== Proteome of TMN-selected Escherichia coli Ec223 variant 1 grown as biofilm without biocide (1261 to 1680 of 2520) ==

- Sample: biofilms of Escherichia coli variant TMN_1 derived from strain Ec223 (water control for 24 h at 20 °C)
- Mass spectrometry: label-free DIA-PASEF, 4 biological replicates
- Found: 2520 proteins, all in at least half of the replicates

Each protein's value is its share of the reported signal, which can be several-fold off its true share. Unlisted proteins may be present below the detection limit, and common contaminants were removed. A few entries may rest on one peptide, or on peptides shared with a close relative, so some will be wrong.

1261. ubiI 2-octaprenylphenol hydroxylase [88 ppm]
1262. ydgA Protein YdgA [88 ppm, seen in 3 of 4]
1263. nudJ Phosphatase NudJ [88 ppm]
1264. yejM Inner membrane protein YejM [88 ppm]
1265. fadM Long-chain acyl-CoA thioesterase FadM [87 ppm]
1266. tnaB Low affinity tryptophan permease [87 ppm, seen in 3 of 4]
1267. recR Recombination protein RecR [87 ppm, seen in 3 of 4]
1268. pdxY Pyridoxal kinase PdxY [87 ppm]
1269. murB UDP-N-acetylenolpyruvoylglucosamine reductase [87 ppm]
1270. rimL Ribosomal-protein-serine acetyltransferase [87 ppm]
1271. speC Constitutive ornithine decarboxylase [87 ppm]
1272. gss Bifunctional glutathionylspermidine synthetase/amidase [87 ppm]
1273. glaR HTH-type transcriptional repressor GlaR [87 ppm]
1274. copA Copper-exporting P-type ATPase [86 ppm]
1275. tauA Taurine-binding periplasmic protein [86 ppm]
1276. bglX Periplasmic beta-glucosidase [86 ppm]
1277. arnC Undecaprenyl-phosphate 4-deoxy-4-formamido-L-arabinose transferase [86 ppm]
1278. dctA Aerobic C4-dicarboxylate transport protein [86 ppm]
1279. ugpQ Glycerophosphodiester phosphodiesterase, cytoplasmic [86 ppm]
1280. uppP Undecaprenyl-diphosphatase [86 ppm]
1281. livJ Leu/Ile/Val-binding protein [86 ppm]
1282. mrcA Penicillin-binding protein 1A [86 ppm]
1283. hscB Co-chaperone protein HscB [85 ppm]
1284. parE DNA topoisomerase 4 subunit B [85 ppm]
1285. rsmD Ribosomal RNA small subunit methyltransferase D [85 ppm]
1286. aldA Lactaldehyde dehydrogenase [85 ppm]
1287. yigB 5-amino-6-(5-phospho-D-ribitylamino)uracil phosphatase YigB [85 ppm]
1288. frsA Esterase FrsA [85 ppm]
1289. alaA Glutamate-pyruvate aminotransferase AlaA [84 ppm]
1290. rapZ RNase adapter protein RapZ [84 ppm]
1291. gloA Lactoylglutathione lyase [84 ppm]
1292. mlrA HTH-type transcriptional regulator MlrA [84 ppm]
1293. eptC Phosphoethanolamine transferase EptC [83 ppm]
1294. ptrB Protease 2 [83 ppm]
1295. matP Macrodomain Ter protein [83 ppm]
1296. ydfK Cold shock protein YdfK [83 ppm]
1297. pxpC 5-oxoprolinase subunit C [82 ppm]
1298. lapB Lipopolysaccharide assembly protein B [82 ppm]
1299. rffH Glucose-1-phosphate thymidylyltransferase 2 [82 ppm]
1300. pabC Aminodeoxychorismate lyase [82 ppm]
1301. pstB Phosphate import ATP-binding protein PstB [82 ppm]
1302. qorB Quinone oxidoreductase 2 [82 ppm]
1303. phoH Protein PhoH [81 ppm]
1304. degS Serine endoprotease DegS [81 ppm]
1305. rseA Anti-sigma-E factor RseA [81 ppm]
1306. dcuB Anaerobic C4-dicarboxylate transporter DcuB [81 ppm]
1307. yeiR Zinc chaperone YeiR [81 ppm]
1308. gdhA NADP-specific glutamate dehydrogenase [81 ppm]
1309. yhgF Protein YhgF [81 ppm]
1310. letB Lipophilic envelope-spanning tunnel protein B [81 ppm]
1311. gutQ Arabinose 5-phosphate isomerase GutQ [80 ppm]
1312. rffG dTDP-glucose 4,6-dehydratase 2 [80 ppm]
1313. hisP Histidine/lysine/arginine/ornithine transport ATP-binding protein HisP [80 ppm]
1314. pncC Nicotinamide-nucleotide amidohydrolase PncC [79 ppm]
1315. amiA N-acetylmuramoyl-L-alanine amidase AmiA [79 ppm]
1316. yeiG S-formylglutathione hydrolase YeiG [79 ppm]
1317. ymjC Protein YmjC [79 ppm]
1318. ispA Farnesyl diphosphate synthase [79 ppm]
1319. ybcK Uncharacterized protein YbcK [79 ppm]
1320. mdoH Glucans biosynthesis glucosyltransferase H [79 ppm]
1321. exbD Biopolymer transport protein ExbD [79 ppm]
1322. rarA Replication-associated recombination protein A [78 ppm]
1323. thiL Thiamine-monophosphate kinase [78 ppm]
1324. hrpA ATP-dependent RNA helicase HrpA [78 ppm]
1325. mliC Membrane-bound lysozyme inhibitor of C-type lysozyme [78 ppm]
1326. apaH Bis(5'-nucleosyl)-tetraphosphatase [symmetrical] [78 ppm]
1327. rssA NTE family protein RssA [77 ppm]
1328. yfiB Putative lipoprotein YfiB [77 ppm]
1329. srlR Glucitol operon repressor [77 ppm]
1330. metE 5-methyltetrahydropteroyltriglutamate--homocysteine methyltransferase [77 ppm]
1331. leuB 3-isopropylmalate dehydrogenase [77 ppm]
1332. wecA Undecaprenyl-phosphate alpha-N-acetylglucosaminyl 1-phosphate transferase [77 ppm, seen in 3 of 4]
1333. smrB Ribosome rescue factor SmrB [76 ppm]
1334. yciA Acyl-CoA thioester hydrolase YciA [76 ppm]
1335. fadJ Fatty acid oxidation complex subunit alpha [76 ppm]
1336. ybiV Sugar phosphatase YbiV [76 ppm, seen in 3 of 4]
1337. baeR Transcriptional regulatory protein BaeR [76 ppm]
1338. pepP Xaa-Pro aminopeptidase [76 ppm]
1339. yiaG Uncharacterized HTH-type transcriptional regulator YiaG [76 ppm]
1340. selB Selenocysteine-specific elongation factor [75 ppm]
1341. cysA Sulfate/thiosulfate import ATP-binding protein CysA [75 ppm]
1342. lpxP Lipid A biosynthesis palmitoleoyltransferase [75 ppm, seen in 3 of 4]
1343. fpr Flavodoxin/ferredoxin--NADP reductase [75 ppm]
1344. anmK Anhydro-N-acetylmuramic acid kinase [75 ppm]
1345. ubiC Chorismate pyruvate-lyase [75 ppm]
1346. ampH D-alanyl-D-alanine-carboxypeptidase/endopeptidase AmpH [74 ppm]
1347. pinQ Serine recombinase PinQ [74 ppm]
1348. rimJ [Ribosomal protein uS5]-alanine N-acetyltransferase [74 ppm]
1349. fiu Catecholate siderophore receptor Fiu [74 ppm]
1350. dcm DNA-cytosine methyltransferase [74 ppm]
1351. ilvA L-threonine dehydratase biosynthetic IlvA [74 ppm]
1352. glcG Protein GlcG [74 ppm]
1353. pdxH Pyridoxine/pyridoxamine 5'-phosphate oxidase [74 ppm]
1354. narV Respiratory nitrate reductase 2 gamma chain [74 ppm, seen in 3 of 4]
1355. yhdP Intermembrane phospholipid transporter YhdP [74 ppm]
1356. ubiK Ubiquinone biosynthesis accessory factor UbiK [74 ppm]
1357. coaBC Coenzyme A biosynthesis bifunctional protein CoaBC [73 ppm, seen in 3 of 4]
1358. slt Soluble lytic murein transglycosylase [73 ppm]
1359. yedI Inner membrane protein YedI [73 ppm]
1360. yqgE UPF0301 protein YqgE [73 ppm]
1361. wecC UDP-N-acetyl-D-mannosamine dehydrogenase [73 ppm]
1362. hybA Hydrogenase-2 operon protein HybA [73 ppm]
1363. epd D-erythrose-4-phosphate dehydrogenase [73 ppm]
1364. ydfZ Putative selenoprotein YdfZ [73 ppm]
1365. zur Zinc uptake regulation protein [73 ppm, seen in 3 of 4]
1366. moaE Molybdopterin synthase catalytic subunit [72 ppm]
1367. glpT Glycerol-3-phosphate transporter [72 ppm]
1368. ydhS Uncharacterized protein YdhS [72 ppm]
1369. pspC Phage shock protein C [72 ppm]
1370. entB Enterobactin synthase component B [72 ppm]
1371. napA Periplasmic nitrate reductase [72 ppm]
1372. gfcE Putative polysaccharide export protein GfcE [72 ppm]
1373. rstA Transcriptional regulatory protein RstA [72 ppm]
1374. ung Uracil-DNA glycosylase [72 ppm]
1375. waaF Lipopolysaccharide heptosyltransferase 2 [72 ppm]
1376. rbn Ribonuclease BN [71 ppm]
1377. zapA Cell division protein ZapA [71 ppm]
1378. ahpF Alkyl hydroperoxide reductase subunit F [71 ppm]
1379. cytR HTH-type transcriptional repressor CytR [71 ppm]
1380. ycjW Uncharacterized HTH-type transcriptional regulator YcjW [71 ppm]
1381. ubiB Probable protein kinase UbiB [71 ppm]
1382. rsmE Ribosomal RNA small subunit methyltransferase E [71 ppm]
1383. nanE Putative N-acetylmannosamine-6-phosphate 2-epimerase [71 ppm]
1384. ygjR Uncharacterized oxidoreductase YgjR [70 ppm]
1385. leuC 3-isopropylmalate dehydratase large subunit [70 ppm]
1386. radA DNA repair protein RadA [70 ppm]
1387. yfhG Uncharacterized protein YfhG [70 ppm]
1388. malF Maltose/maltodextrin transport system permease protein MalF [70 ppm]
1389. mioC Protein MioC [70 ppm]
1390. yeeY Uncharacterized HTH-type transcriptional regulator YeeY [70 ppm]
1391. dctR HTH-type transcriptional regulator DctR [70 ppm]
1392. trmH tRNA (guanosine(18)-2'-O)-methyltransferase [69 ppm]
1393. trkA Trk system potassium uptake protein TrkA [69 ppm]
1394. rlmA 23S rRNA (guanine(745)-N(1))-methyltransferase [69 ppm]
1395. lpxT Lipid A 1-diphosphate synthase [69 ppm]
1396. truA tRNA pseudouridine synthase A [69 ppm]
1397. cstA Peptide transporter CstA [69 ppm]
1398. gadE Transcriptional regulator GadE [69 ppm]
1399. hcp Hydroxylamine reductase [69 ppm]
1400. yhdE dTTP/UTP pyrophosphatase [69 ppm]
1401. rlmM Ribosomal RNA large subunit methyltransferase M [68 ppm]
1402. ycgN UPF0260 protein YcgN [68 ppm, seen in 3 of 4]
1403. ybhK Putative gluconeogenesis factor [68 ppm]
1404. folX Dihydroneopterin triphosphate 2'-epimerase [68 ppm]
1405. nudB Dihydroneopterin triphosphate diphosphatase [68 ppm, seen in 3 of 4]
1406. hda DnaA regulatory inactivator Hda [68 ppm]
1407. sapA Probable ABC transporter periplasmic-binding protein SapA [68 ppm]
1408. wecB UDP-N-acetylglucosamine 2-epimerase [68 ppm]
1409. dam DNA adenine methylase [68 ppm]
1410. ybfA Uncharacterized protein YbfA [67 ppm, seen in 3 of 4]
1411. ylaC Inner membrane protein YlaC [67 ppm, seen in 3 of 4]
1412. gadB Glutamate decarboxylase beta [67 ppm]
1413. ais Lipopolysaccharide core heptose(II)-phosphate phosphatase [67 ppm]
1414. aphA Class B acid phosphatase [67 ppm]
1415. hisH Imidazole glycerol phosphate synthase subunit HisH [67 ppm]
1416. ilvD Dihydroxy-acid dehydratase [67 ppm]
1417. focA Formate channel FocA [67 ppm]
1418. hisF Imidazole glycerol phosphate synthase subunit HisF [67 ppm]
1419. preA NAD-dependent dihydropyrimidine dehydrogenase subunit PreA [67 ppm]
1420. bioD1 ATP-dependent dethiobiotin synthetase BioD 1 [67 ppm]
1421. cnu OriC-binding nucleoid-associated protein [66 ppm]
1422. fliN Flagellar motor switch protein FliN [66 ppm]
1423. azoR FMN-dependent NADH:quinone oxidoreductase [66 ppm]
1424. nuoM NADH-quinone oxidoreductase subunit M [66 ppm]
1425. rpoN RNA polymerase sigma-54 factor [66 ppm]
1426. eutB Ethanolamine ammonia-lyase large subunit [66 ppm, seen in 3 of 4]
1427. cpdA 3',5'-cyclic adenosine monophosphate phosphodiesterase CpdA [65 ppm]
1428. yeiE Uncharacterized HTH-type transcriptional regulator YeiE [65 ppm, seen in 3 of 4]
1429. pdeK Probable cyclic di-GMP phosphodiesterase PdeK [65 ppm, seen in 3 of 4]
1430. rseP Regulator of sigma-E protease RseP [64 ppm, seen in 3 of 4]
1431. dppF Dipeptide transport ATP-binding protein DppF [64 ppm]
1432. pdeB Probable cyclic di-GMP phosphodiesterase PdeB [64 ppm]
1433. sbmC DNA gyrase inhibitor [64 ppm, seen in 3 of 4]
1434. digH Glycosyl hydrolase DigH [64 ppm]
1435. narQ Nitrate/nitrite sensor protein NarQ [64 ppm, seen in 3 of 4]
1436. zapE Cell division protein ZapE [64 ppm]
1437. mrdA Peptidoglycan D,D-transpeptidase MrdA [64 ppm]
1438. yafJ Putative glutamine amidotransferase YafJ [64 ppm]
1439. murI Glutamate racemase [63 ppm]
1440. rbsK Ribokinase [63 ppm]
1441. glnE Bifunctional glutamine synthetase adenylyltransferase/adenylyl-removing enzyme [63 ppm]
1442. mak Fructokinase [63 ppm]
1443. yhaJ Probable HTH-type transcriptional regulator YhaJ [63 ppm]
1444. ycbJ Uncharacterized protein YcbJ [63 ppm, seen in 3 of 4]
1445. uidR HTH-type transcriptional regulator UidR [63 ppm]
1446. ftsK DNA translocase FtsK [63 ppm]
1447. rcsC Sensor histidine kinase RcsC [63 ppm]
1448. cbl HTH-type transcriptional regulator cbl [63 ppm]
1449. efeB Deferrochelatase [63 ppm]
1450. ldcC Constitutive lysine decarboxylase [63 ppm]
1451. napC Cytochrome c-type protein NapC [62 ppm, seen in 3 of 4]
1452. yafC Uncharacterized HTH-type transcriptional regulator YafC [62 ppm]
1453. zntA Zinc/cadmium/lead-transporting P-type ATPase [62 ppm]
1454. cadC Transcriptional activator CadC [62 ppm]
1455. ftsP Cell division protein FtsP [62 ppm]
1456. metB Cystathionine gamma-synthase [62 ppm]
1457. dusA tRNA-dihydrouridine(20/20a) synthase [62 ppm]
1458. pqiC Intermembrane transport lipoprotein PqiC [62 ppm]
1459. yffB Protein YffB [62 ppm, seen in 3 of 4]
1460. fetA Probable iron export ATP-binding protein FetA [62 ppm]
1461. tus DNA replication terminus site-binding protein [61 ppm]
1462. clpS ATP-dependent Clp protease adapter protein ClpS [61 ppm, seen in 3 of 4]
1463. corC Magnesium and cobalt efflux protein CorC [61 ppm]
1464. puuR HTH-type transcriptional regulator PuuR [61 ppm]
1465. sufA Iron-sulfur cluster assembly protein SufA [61 ppm, seen in 3 of 4]
1466. hpt Hypoxanthine phosphoribosyltransferase [61 ppm]
1467. nnr Bifunctional NAD(P)H-hydrate repair enzyme Nnr [61 ppm]
1468. treC Trehalose-6-phosphate hydrolase [61 ppm]
1469. ydjE Inner membrane metabolite transport protein YdjE [61 ppm]
1470. mlaB Intermembrane phospholipid transport system binding protein MlaB [61 ppm]
1471. narI Respiratory nitrate reductase 1 gamma chain [60 ppm]
1472. yfgD Uncharacterized protein YfgD [60 ppm]
1473. nikA Nickel-binding periplasmic protein [60 ppm]
1474. hybD Hydrogenase 2 maturation protease [60 ppm, seen in 3 of 4]
1475. atpE ATP synthase subunit c [60 ppm]
1476. cysC Adenylyl-sulfate kinase [60 ppm, seen in 3 of 4]
1477. plaP Low-affinity putrescine importer PlaP [60 ppm]
1478. yafD UPF0294 protein YafD [60 ppm, seen in 3 of 4]
1479. hycE Formate hydrogenlyase subunit 5 [60 ppm]
1480. rihA Pyrimidine-specific ribonucleoside hydrolase RihA [59 ppm]
1481. dgkA Diacylglycerol kinase [59 ppm, seen in 3 of 4]
1482. tesA Thioesterase 1/protease 1/lysophospholipase L1 [59 ppm]
1483. yqjI Transcriptional regulator YqjI [59 ppm]
1484. citE Citrate lyase subunit beta [59 ppm]
1485. dnaB Replicative DNA helicase DnaB [59 ppm]
1486. cydD Glutathione/L-cysteine transport system ATP-binding/permease protein CydD [59 ppm]
1487. yjdJ Uncharacterized protein YjdJ [58 ppm, seen in 3 of 4]
1488. exuR Exu regulon transcriptional regulator [58 ppm]
1489. yeaE Methylglyoxal reductase YeaE [58 ppm]
1490. ybjI 5-amino-6-(5-phospho-D-ribitylamino)uracil phosphatase YbjI [57 ppm, seen in 3 of 4]
1491. narU Nitrate/nitrite transporter NarU [57 ppm]
1492. yciH Uncharacterized protein YciH [57 ppm]
1493. selO Protein nucleotidyltransferase SelO [57 ppm]
1494. cca Multifunctional CCA protein [57 ppm]
1495. nanA N-acetylneuraminate lyase [57 ppm]
1496. trmL tRNA (cytidine(34)-2'-O)-methyltransferase [57 ppm]
1497. galR HTH-type transcriptional regulator GalR [57 ppm]
1498. ydcI Uncharacterized HTH-type transcriptional regulator YdcI [57 ppm]
1499. metL Bifunctional aspartokinase/homoserine dehydrogenase 2 [57 ppm]
1500. pcm Protein-L-isoaspartate O-methyltransferase [57 ppm]
1501. msrP Protein-methionine-sulfoxide reductase catalytic subunit MsrP [56 ppm]
1502. yqjH NADPH-dependent ferric-chelate reductase [56 ppm, seen in 3 of 4]
1503. glgX Glycogen debranching enzyme [56 ppm]
1504. eutL Bacterial microcompartment shell protein EutL [56 ppm]
1505. dcd dCTP deaminase [56 ppm, seen in 3 of 4]
1506. pspF Psp operon transcriptional activator [56 ppm]
1507. ybaT Inner membrane transport protein YbaT [55 ppm]
1508. tdcE PFL-like enzyme TdcE [55 ppm]
1509. btsR Transcriptional regulatory protein BtsR [55 ppm, seen in 3 of 4]
1510. etk Tyrosine-protein kinase etk [55 ppm]
1511. uvrC UvrABC system protein C [55 ppm]
1512. btuB Vitamin B12 transporter BtuB [55 ppm]
1513. gpr L-glyceraldehyde 3-phosphate reductase [55 ppm]
1514. lacI Lactose operon repressor [55 ppm]
1515. yodC Uncharacterized protein YodC [55 ppm, seen in 3 of 4]
1516. syd Protein Syd [55 ppm]
1517. pgpC Phosphatidylglycerophosphatase C [55 ppm]
1518. patA Putrescine aminotransferase [55 ppm]
1519. cmoM tRNA 5-carboxymethoxyuridine methyltransferase [54 ppm]
1520. csdA Cysteine desulfurase CsdA [54 ppm, seen in 3 of 4]
1521. ybfF Esterase YbfF [54 ppm]
1522. hypE Carbamoyl dehydratase HypE [54 ppm]
1523. ygaC Uncharacterized protein YgaC [54 ppm]
1524. dcuR Transcriptional regulatory protein DcuR [54 ppm, seen in 3 of 4]
1525. hypD Hydrogenase maturation factor HypD [54 ppm, seen in 3 of 4]
1526. allE (S)-ureidoglycine aminohydrolase [54 ppm, seen in 3 of 4]
1527. sufB Iron-sulfur cluster assembly protein SufB [54 ppm, seen in 3 of 4]
1528. ugpC sn-glycerol-3-phosphate import ATP-binding protein UgpC [54 ppm, seen in 3 of 4]
1529. yeaO Uncharacterized protein YeaO [54 ppm]
1530. yjfP Esterase YjfP [54 ppm]
1531. yncE Uncharacterized protein YncE [54 ppm]
1532. cra Catabolite repressor/activator [54 ppm]
1533. hxpA Hexitol phosphatase A [53 ppm]
1534. nhoA Arylamine N-acetyltransferase [53 ppm]
1535. uspD Universal stress protein D [53 ppm]
1536. ybjS Uncharacterized protein YbjS [53 ppm]
1537. nlpE Lipoprotein NlpE [53 ppm]
1538. iscA Iron-binding protein IscA [53 ppm]
1539. mutL DNA mismatch repair protein MutL [53 ppm]
1540. cueO Multicopper oxidase CueO [53 ppm]
1541. phoB Phosphate regulon transcriptional regulatory protein PhoB [53 ppm]
1542. yjjV Uncharacterized metal-dependent hydrolase YjjV [53 ppm]
1543. yjcE Uncharacterized Na(+)/H(+) exchanger YjcE [52 ppm]
1544. glrR Transcriptional regulatory protein GlrR [52 ppm, seen in 3 of 4]
1545. aas Bifunctional protein Aas [52 ppm]
1546. secE Protein translocase subunit SecE [52 ppm]
1547. queA S-adenosylmethionine:tRNA ribosyltransferase-isomerase [52 ppm]
1548. tmaR Pole-localizer protein TmaR [52 ppm]
1549. putP Sodium/proline symporter [52 ppm]
1550. pdeN Probable cyclic di-GMP phosphodiesterase PdeN [52 ppm, seen in 3 of 4]
1551. mtfA Mlc titration factor A [52 ppm]
1552. phrB Deoxyribodipyrimidine photo-lyase [51 ppm, seen in 3 of 4]
1553. ygfX Inner membrane protein YgfX [51 ppm]
1554. dcuC Anaerobic C4-dicarboxylate transporter DcuC [51 ppm]
1555. recD RecBCD enzyme subunit RecD [51 ppm]
1556. allR HTH-type transcriptional repressor AllR [51 ppm]
1557. argH Argininosuccinate lyase [50 ppm]
1558. alkA DNA-3-methyladenine glycosylase 2 [50 ppm]
1559. gadW HTH-type transcriptional regulator GadW [50 ppm, seen in 3 of 4]
1560. raiA Ribosome-associated inhibitor A [50 ppm]
1561. mukE Chromosome partition protein MukE [50 ppm]
1562. rlmF Ribosomal RNA large subunit methyltransferase F [50 ppm, seen in 3 of 4]
1563. envC Murein hydrolase activator EnvC [50 ppm]
1564. trmB tRNA (guanine-N(7)-)-methyltransferase [50 ppm]
1565. frmR Transcriptional repressor FrmR [50 ppm, seen in 3 of 4]
1566. tolA Tol-Pal system protein TolA [50 ppm]
1567. greB Transcription elongation factor GreB [49 ppm]
1568. nuoL NADH-quinone oxidoreductase subunit L [49 ppm]
1569. ubiG Ubiquinone biosynthesis O-methyltransferase [49 ppm]
1570. rna Ribonuclease I [49 ppm]
1571. tatD 3'-5' ssDNA/RNA exonuclease TatD [49 ppm]
1572. tamB Translocation and assembly module subunit TamB [49 ppm]
1573. aceK Isocitrate dehydrogenase kinase/phosphatase [49 ppm]
1574. bcsA Cellulose synthase catalytic subunit [UDP-forming] [49 ppm]
1575. birA Bifunctional ligase/repressor BirA [49 ppm]
1576. csdE Sulfur acceptor protein CsdE [49 ppm, seen in 3 of 4]
1577. yqgF Putative pre-16S rRNA nuclease [49 ppm]
1578. ilvY HTH-type transcriptional regulator IlvY [49 ppm]
1579. yniB Uncharacterized protein YniB [49 ppm]
1580. gsk Guanosine-inosine kinase [49 ppm]
1581. eutC Ethanolamine ammonia-lyase small subunit [48 ppm]
1582. exbB Biopolymer transport protein ExbB [48 ppm]
1583. sstT Serine/threonine transporter SstT [48 ppm]
1584. glsA2 Glutaminase 2 [48 ppm, seen in 3 of 4]
1585. argC N-acetyl-gamma-glutamyl-phosphate reductase [48 ppm]
1586. murQ N-acetylmuramic acid 6-phosphate etherase [48 ppm]
1587. ycbZ Putative Lon protease homolog [48 ppm]
1588. yjgM Uncharacterized N-acetyltransferase YjgM [48 ppm]
1589. yejA Uncharacterized protein YejA [48 ppm, seen in 3 of 4]
1590. yaiW Uncharacterized protein YaiW [48 ppm, seen in 3 of 4]
1591. trpR Trp operon repressor [48 ppm, seen in 3 of 4]
1592. nfsA Oxygen-insensitive NADPH nitroreductase [48 ppm]
1593. yecA Uncharacterized protein YecA [48 ppm]
1594. mobA Molybdenum cofactor guanylyltransferase [48 ppm, seen in 3 of 4]
1595. tatE Sec-independent protein translocase protein TatE [47 ppm, seen in 3 of 4]
1596. flk Flagellar regulator flk [47 ppm, seen in 3 of 4]
1597. uvrD DNA helicase II [47 ppm]
1598. mutM Formamidopyrimidine-DNA glycosylase [47 ppm]
1599. yiiQ Uncharacterized protein YiiQ [47 ppm, seen in 3 of 4]
1600. eptB Kdo(2)-lipid A phosphoethanolamine 7''-transferase [47 ppm]
1601. ugd UDP-glucose 6-dehydrogenase [47 ppm]
1602. ymcF Protein YmcF [47 ppm]
1603. hemN Oxygen-independent coproporphyrinogen III oxidase [47 ppm]
1604. yhiI Uncharacterized protein YhiI [47 ppm]
1605. ynfB UPF0482 protein YnfB [47 ppm]
1606. ycgL Protein YcgL [46 ppm]
1607. ampD 1,6-anhydro-N-acetylmuramyl-L-alanine amidase AmpD [46 ppm]
1608. ybbJ Inner membrane protein YbbJ [46 ppm]
1609. rssB Regulator of RpoS [46 ppm]
1610. nudF ADP-ribose pyrophosphatase [46 ppm]
1611. tsaE tRNA threonylcarbamoyladenosine biosynthesis protein TsaE [46 ppm]
1612. aaeR HTH-type transcriptional activator AaeR [46 ppm, seen in 3 of 4]
1613. ydcK Uncharacterized acetyltransferase YdcK [46 ppm]
1614. holC DNA polymerase III subunit chi [46 ppm]
1615. nudC NAD-capped RNA hydrolase NudC [46 ppm]
1616. prlF Antitoxin PrlF [46 ppm]
1617. fdhE Protein FdhE [46 ppm]
1618. epmB L-lysine 2,3-aminomutase [45 ppm, seen in 3 of 4]
1619. hdeD Protein HdeD [45 ppm, seen in 3 of 4]
1620. holA DNA polymerase III subunit delta [45 ppm]
1621. ynfG Probable anaerobic dimethyl sulfoxide reductase chain YnfG [45 ppm]
1622. finO Fertility inhibition protein [45 ppm]
1623. otsB Trehalose-6-phosphate phosphatase [45 ppm]
1624. yejG Uncharacterized protein YejG [45 ppm]
1625. atpC ATP synthase epsilon chain [45 ppm, seen in 3 of 4]
1626. cadA Inducible lysine decarboxylase [45 ppm]
1627. mug G/U mismatch-specific DNA glycosylase [45 ppm]
1628. uspC Universal stress protein C [45 ppm]
1629. ydfI Uncharacterized oxidoreductase YdfI [45 ppm]
1630. yfcL Uncharacterized protein YfcL [45 ppm]
1631. miaA tRNA dimethylallyltransferase [45 ppm]
1632. gmm GDP-mannose mannosyl hydrolase [45 ppm, seen in 2 of 4]
1633. sapD Putrescine export system ATP-binding protein SapD [45 ppm, seen in 3 of 4]
1634. iadA Isoaspartyl dipeptidase [44 ppm]
1635. prmC Release factor glutamine methyltransferase [44 ppm]
1636. ygeX Diaminopropionate ammonia-lyase [44 ppm]
1637. gfcC Uncharacterized protein GfcC [44 ppm, seen in 3 of 4]
1638. folM Dihydromonapterin reductase [44 ppm, seen in 3 of 4]
1639. yrfF Putative membrane protein IgaA homolog [44 ppm]
1640. lnt Apolipoprotein N-acyltransferase [44 ppm]
1641. yggS Pyridoxal phosphate homeostasis protein [44 ppm]
1642. clsB Cardiolipin synthase B [43 ppm]
1643. rsxG Ion-translocating oxidoreductase complex subunit G [43 ppm]
1644. cecR HTH-type transcriptional dual regulator CecR [43 ppm]
1645. fsaA Fructose-6-phosphate aldolase 1 [43 ppm]
1646. deoR Deoxyribose operon repressor [43 ppm]
1647. artQ Arginine ABC transporter permease protein ArtQ [43 ppm]
1648. nrdF Ribonucleoside-diphosphate reductase 2 subunit beta [43 ppm]
1649. dppB Dipeptide transport system permease protein DppB [43 ppm, seen in 3 of 4]
1650. ggaR HTH-type transcriptional regulator GgaR [43 ppm]
1651. ttcA tRNA-cytidine(32) 2-sulfurtransferase [43 ppm]
1652. ydhX Uncharacterized ferredoxin-like protein YdhX [43 ppm, seen in 3 of 4]
1653. mscK Mechanosensitive channel MscK [43 ppm]
1654. kch Voltage-gated potassium channel Kch [43 ppm]
1655. cfa Cyclopropane-fatty-acyl-phospholipid synthase [43 ppm]
1656. yidQ Uncharacterized protein YidQ [43 ppm]
1657. ftsI Peptidoglycan D,D-transpeptidase FtsI [42 ppm]
1658. yajI Uncharacterized lipoprotein YajI [42 ppm]
1659. btsT Pyruvate/proton symporter BtsT [42 ppm]
1660. ybbA Uncharacterized ABC transporter ATP-binding protein YbbA [42 ppm, seen in 3 of 4]
1661. menI 1,4-dihydroxy-2-naphthoyl-CoA hydrolase [42 ppm, seen in 3 of 4]
1662. ysgA Putative carboxymethylenebutenolidase [42 ppm]
1663. ydjF Uncharacterized HTH-type transcriptional regulator YdjF [42 ppm]
1664. yneJ Uncharacterized HTH-type transcriptional regulator YneJ [42 ppm]
1665. yoeB Toxin YoeB [42 ppm, seen in 3 of 4]
1666. glnL Sensory histidine kinase/phosphatase NtrB [42 ppm, seen in 3 of 4]
1667. mdoB Phosphoglycerol transferase I [42 ppm]
1668. ydgD Uncharacterized serine protease YdgD [42 ppm]
1669. rbsD D-ribose pyranase [42 ppm, seen in 3 of 4]
1670. kup Low affinity potassium transport system protein Kup [41 ppm]
1671. dpiB Sensor histidine kinase DpiB [41 ppm, seen in 3 of 4]
1672. trmD tRNA (guanine-N(1)-)-methyltransferase [41 ppm]
1673. oppB Oligopeptide transport system permease protein OppB [41 ppm]
1674. chaA Sodium-potassium/proton antiporter ChaA [41 ppm]
1675. murJ Lipid II flippase MurJ [41 ppm, seen in 3 of 4]
1676. fliM Flagellar motor switch protein FliM [41 ppm, seen in 3 of 4]
1677. lsrA Autoinducer 2 import ATP-binding protein LsrA [40 ppm]
1678. mdtK Multidrug resistance protein MdtK [40 ppm]
1679. nanR HTH-type transcriptional repressor NanR [40 ppm]
1680. livK Leucine-specific-binding protein [40 ppm]